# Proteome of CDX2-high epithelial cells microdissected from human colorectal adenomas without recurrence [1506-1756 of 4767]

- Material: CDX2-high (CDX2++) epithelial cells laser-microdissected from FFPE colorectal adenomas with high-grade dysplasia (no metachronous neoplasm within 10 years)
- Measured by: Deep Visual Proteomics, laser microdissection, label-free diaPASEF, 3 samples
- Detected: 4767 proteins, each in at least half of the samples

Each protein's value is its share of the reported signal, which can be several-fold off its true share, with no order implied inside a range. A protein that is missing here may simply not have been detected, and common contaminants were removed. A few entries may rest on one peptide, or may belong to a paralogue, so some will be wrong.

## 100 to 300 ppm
Golgi resident protein GCP60 (ACBD3); Disintegrin and metalloproteinase domain-containing protein 10 (ADAM10); AP-1 complex subunit mu-2 (AP1M2); Acylamino-acid-releasing enzyme (APEH); ADP-ribosylation factor 5 (ARF5); Rho guanine nucleotide exchange factor 16 (ARHGEF16); Armadillo repeat-containing protein 10 (ARMC10); Acid ceramidase (ASAH1); Activating signal cointegrator 1 complex subunit 2 (ASCC2); Activating signal cointegrator 1 complex subunit 3 (ASCC3); Bcl-2-associated transcription factor 1 (BCLAF1); Leukocyte surface antigen CD47 (CD47); Charged multivesicular body protein 2b (CHMP2B); Methylosome subunit pICln (CLNS1A).
CCR4-NOT transcription complex subunit 1 (CNOT1); Cytochrome c oxidase assembly factor 3 homolog, mitochondrial (COA3); Cleavage and polyadenylation specificity factor subunit 1 (CPSF1); Cleavage and polyadenylation specificity factor subunit 6 (CPSF6); Casein kinase II subunit alpha' (CSNK2A2); DBI; ATP-dependent RNA helicase DDX54 (DDX54); Protein diaphanous homolog 1 (DIAPH1); DnaJ homolog subfamily C member 3 (DNAJC3); Developmentally-regulated GTP-binding protein 1 (DRG1); Desmocollin-2 (DSC2); Cytoplasmic dynein 1 intermediate chain 2 (DYNC1I2); Proteasome adapter and scaffold protein ECM29 (ECPAS); Eukaryotic translation initiation factor 3 subunit D (EIF3D).
Eukaryotic translation initiation factor 4 gamma 2 (EIF4G2); EARP and GARP complex-interacting protein 1 (EIPR1); Endosome/lysosome-associated apoptosis and autophagy regulator 1 (ELAPOR1); Erythrocyte membrane protein band 4.1 like 1 (EPB41L1); Protein FAM98B (FAM98B); Forkhead box protein K1 (FOXK1); Galactokinase (GALK1); N-acetylgalactosaminyltransferase 7 (GALNT7); Glutaryl-CoA dehydrogenase, mitochondrial (GCDH); Gamma-glutamyl hydrolase (GGH); GRB10-interacting GYF protein 2 (GIGYF2); Guanine nucleotide-binding protein G(s) subunit alpha isoforms XLas (GNAS); EF-hand domain-containing protein (H7BYZ3); 3-hydroxyisobutyryl-CoA hydrolase, mitochondrial (HIBCH).
Immunoglobulin heavy constant gamma 2 (IGHG2); Integrin alpha-M (ITGAM); Jupiter microtubule associated homolog 2 (JPT2); LEM domain-containing protein 2 (LEMD2); Ensconsin (MAP7); Unconventional myosin-Ib (MYO1B); Unconventional myosin-VI (MYO6); Nicastrin (NCSTN); NHS-like protein 3 (NHSL3); Oxysterol-binding protein 1 (OSBP); Osteoclast-stimulating factor 1 (OSTF1); Pyruvate dehydrogenase protein X component, mitochondrial (PDHX); D-3-phosphoglycerate dehydrogenase (PHGDH); Phosphopantothenate--cysteine ligase (PPCS).
Protein phosphatase 1G (PPM1G); Guanine nucleotide-exchange factor SEC12 (PREB); 26S proteasome regulatory subunit 8 (PSMC5); 26S proteasome regulatory subunit 10B (PSMC6); Partner of Y14 and mago (PYM1); Rho-related GTP-binding protein RhoG (RHOG); RNA-binding protein with serine-rich domain 1 (RNPS1); X-linked retinitis pigmentosa GTPase regulator (RPGR); Large ribosomal subunit protein eL21 (RPL21); 40S ribosomal protein S15 (RPS15); Ribonucleoside-diphosphate reductase subunit M2 (RRM2); RNA transcription, translation and transport factor protein (RTRAF); Protein S100-A14 (S100A14); Serine--tRNA ligase, cytoplasmic (SARS1).
Sterol carrier protein 2 (SCP2); Protein sel-1 homolog 3 (SEL1L3); Sideroflexin-1 (SFXN1); Sideroflexin-3 (SFXN3); Zinc transporter 7 (SLC30A7); Stromal membrane-associated protein 1 (SMAP1); Synaptosomal-associated protein 23 (SNAP23); Spermatogenesis-associated protein 20 (SPATA20); FACT complex subunit SPT16 (SUPT16H); Treacle protein (TCOF1); Mitochondrial import inner membrane translocase subunit Tim9 (TIMM9); Cytochrome b-c1 complex subunit 8 (UQCRQ); Ubiquitin carboxyl-terminal hydrolase 47 (USP47); Vacuolar protein sorting-associated protein 29 (VPS29).
BUB3-interacting and GLEBS motif-containing protein ZNF207 (ZNF207).

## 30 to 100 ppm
Aladin (AAAS); Palmitoyl-protein thioesterase ABHD10, mitochondrial (ABHD10); Abl interactor 1 (ABI1); 3-ketoacyl-CoA thiolase, peroxisomal (ACAA1); Acetyl-coenzyme A synthetase, cytoplasmic (ACSS2); Actinin alpha 3 (ACTN3); Double-stranded RNA-specific adenosine deaminase (ADAR); 1-acyl-sn-glycerol-3-phosphate acyltransferase beta (AGPAT2); 1-acyl-sn-glycerol-3-phosphate acyltransferase epsilon (AGPAT5).
Aldo-keto reductase family 7 member A3 (AKR7A3); Delta-1-pyrroline-5-carboxylate dehydrogenase, mitochondrial (ALDH4A1); THO complex subunit 4 (ALYREF); AP-1 complex subunit sigma-1A (AP1S1); RNA helicase aquarius (AQR); Arginine and glutamate-rich protein 1 (ARGLU1); Rho GTPase-activating protein 8 (ARHGAP8); AT-rich interactive domain-containing protein 1A (ARID1A); V-type proton ATPase catalytic subunit A (ATP6V1A).
V-type proton ATPase subunit H (ATP6V1H); Phospholipid-transporting ATPase IC (ATP8B1); Ribosome biogenesis protein BOP1 (BOP1); 3'(2'),5'-bisphosphate nucleotidase 1 (BPNT1); Complement C3 (C3); Peripheral plasma membrane protein CASK (CASK); Core-binding factor subunit beta (CBFB); Coiled-coil and C2 domain-containing protein 1A (CC2D1A); Coiled-coil domain-containing protein 124 (CCDC124).
C-C motif chemokine 24 (CCL24); CD44 antigen (CD44); Parafibromin (CDC73); CUGBP Elav-like family member 1 (CELF1); Cingulin (CGN); Protein cholesin (CHLSN); Cartilage intermediate layer protein 1 (CILP); Clathrin interactor 1 (CLINT1); ATP-dependent Clp protease proteolytic subunit, mitochondrial (CLPP).
2',3'-cyclic-nucleotide 3'-phosphodiesterase (CNP); Conserved oligomeric Golgi complex subunit 5 (COG5); Coatomer subunit gamma-2 (COPG2); Ubiquinone biosynthesis protein COQ9, mitochondrial (COQ9); Carboxypeptidase D (CPD); Oxygen-dependent coproporphyrinogen-III oxidase, mitochondrial (CPOX); Carnitine O-palmitoyltransferase 2, mitochondrial (CPT2); Tyrosine-protein kinase CSK (CSK); Cathepsin E (CTSE).
Cathepsin G (CTSG); CYFIP-related Rac1 interactor B (CYRIB); Small ribosomal subunit protein mS29 (DAP3); Lipoamide acyltransferase component of branched-chain alpha-keto acid dehydrogenase complex, mitochondrial (DBT); Dynactin subunit 1 (DCTN1); RNA helicase (DDX39B); Probable ATP-dependent RNA helicase DDX6 (DDX6); Density-regulated protein (DENR); H/ACA ribonucleoprotein complex subunit DKC1 (DKC1).
116 kDa U5 small nuclear ribonucleoprotein component (EFTUD2); Translation initiation factor eIF2B subunit epsilon (EIF2B5); EIF5B; Elongin-B (ELOB); Endonuclease G, mitochondrial (ENDOG); Endoglin (ENG); Ephrin type-B receptor 3 (EPHB3); Protein FAM83H (FAM83H); Fibrillin-1 (FBN1).
N-acetylgalactosamine kinase (GALK2); Transcriptional repressor p66-alpha (GATAD2A); Beta-galactosidase (GLB1); Mannose-1-phosphate guanylyltransferase catalytic subunit beta (GMPPB); Guanine nucleotide-binding protein G(q) subunit alpha (GNAQ); COP9 signalosome complex subunit 1 (GPS1); Histone H1.10 (H1-10); 3-hydroxyisobutyrate dehydrogenase, mitochondrial (HIBADH); High mobility group protein HMG-I/HMG-Y (HMGA1).
Histamine N-methyltransferase (HNMT); Heterogeneous nuclear ribonucleoprotein L-like (HNRNPLL); Heat shock 70 kDa protein 6 (HSPA6); Isocitrate dehydrogenase [NAD] subunit gamma, mitochondrial (IDH3G); Immunoglobulin kappa variable 1-5 (IGKV1-5); Protein Red (IK); Immunity-related GTPase family Q protein (IRGQ); Kinesin-like protein KIF21A (KIF21A); LIM domain 7 (LMO7).
U6 snRNA-associated Sm-like protein LSm6 (LSM6); Latexin (LXN); LysM and putative peptidoglycan-binding domain-containing protein 2 (LYSMD2); Mitotic spindle assembly checkpoint protein MAD1 (MAD1L1); Corrinoid adenosyltransferase MMAB (MMAB); Large ribosomal subunit protein uL10m (MRPL10); Large ribosomal subunit protein uL18m (MRPL18); Large ribosomal subunit protein bL21m (MRPL21); Large ribosomal subunit protein uL22m (MRPL22).
Mitochondrial carrier homolog 1 (MTCH1); Monofunctional C1-tetrahydrofolate synthase, mitochondrial (MTHFD1L); Mucin-5B (MUC5B); Diphosphomevalonate decarboxylase (MVD); Myb-binding protein 1A (MYBBP1A); Myosin light chain 1/3, skeletal muscle isoform (MYL1); N-alpha-acetyltransferase 15, NatA auxiliary subunit (NAA15); Nuclear cap-binding protein subunit 1 (NCBP1); Cytochrome c oxidase subunit NDUFA4 (NDUFA4).
Nucleolar and coiled-body phosphoprotein 1 (NOLC1); NAD(P)H dehydrogenase [quinone] 1 (NQO1); Protein numb homolog (NUMB); Nuclear pore complex protein Nup133 (NUP133); Protein O-GlcNAcase (OGA); Opioid growth factor receptor (OGFR); Mitochondrial inner membrane protein OXA1L (OXA1L); Protein PAXX (PAXX); Peptide deformylase, mitochondrial (PDF).
Prefoldin subunit 1 (PFDN1); Glucose 1,6-bisphosphate synthase (PGM2L1); DNA-directed RNA polymerase II subunit RPB1 (POLR2A); DNA-directed RNA polymerases I, II, and III subunit RPABC1 (POLR2E); Peptidyl-prolyl cis-trans isomerase H (PPIH); Peptidyl-prolyl cis-trans isomerase-like 1 (PPIL1); Pre-mRNA-processing factor 6 (PRPF6); Protein PRRC2C (PRRC2C); Proteasome subunit beta type-10 (PSMB10).
26S proteasome non-ATPase regulatory subunit 1 (PSMD1); 26S proteasome non-ATPase regulatory subunit 14 (PSMD14); Polypyrimidine tract-binding protein 3 (PTBP3); Inactive tyrosine-protein kinase 7 (PTK7); Pumilio homolog 3 (PUM3); Apoptosis-associated speck-like protein containing a CARD (PYCARD); Queuine tRNA-ribosyltransferase catalytic subunit 1 (QTRT1); Rab-like protein 3 (RABL3); RNA-binding protein 15 (RBM15).
RNA-binding protein 4 (RBM4); RNA-binding protein 8A (RBM8A); Retinol dehydrogenase 14 (RDH14); Ribonuclease T2 (RNASET2); E3 ubiquitin-protein ligase RNF213 (RNF213); Rho-associated protein kinase 2 (ROCK2); Large ribosomal subunit protein eL38 (RPL38); Regulation of nuclear pre-mRNA domain-containing protein 1B (RPRD1B); Small ribosomal subunit protein uS10 (RPS20).
Ras-related protein R-Ras (RRAS); Ribosomal RNA processing protein 1 homolog A (RRP1); SUMO-activating enzyme subunit 1 (SAE1); Sec1 family domain-containing protein 1 (SCFD1); Protein transport protein Sec23B (SEC23B); SEC23-interacting protein (SEC23IP); SEC61 translocon subunit alpha 1 (SEC61A1); SWI/SNF complex subunit SMARCC1 (SMARCC1); Spermine synthase (SMS).
U1 small nuclear ribonucleoprotein A (SNRPA); SNW domain-containing protein 1 (SNW1); Sorting nexin-27 (SNX27); Msx2-interacting protein (SPEN); Spectrin beta chain, non-erythrocytic 2 (SPTBN2); Protein phosphatase Slingshot homolog 3 (SSH3); Stimulator of interferon genes protein (STING1); Spermatid perinuclear RNA-binding protein (STRBP); Transcription elongation factor SPT5 (SUPT5H).
Nesprin-2 (SYNE2); Transducin beta like 2 (TBL2); Transmembrane protein 11, mitochondrial (TMEM11); Transmembrane and ubiquitin-like domain-containing protein 1 (TMUB1); Tenascin (TNC); DNA topoisomerase 1 (TOP1); Torsin-1A-interacting protein 1 (TOR1AIP1); U2 snRNP-associated SURP motif-containing protein (U2SURP); Ubiquitin carboxyl-terminal hydrolase 7 (USP7).
Utrophin (UTRN); Vesicle-associated membrane protein-associated protein B/C (VAPB); von Willebrand factor A domain-containing protein 8 (VWA8); Zinc finger CCCH-type antiviral protein 1 (ZC3HAV1).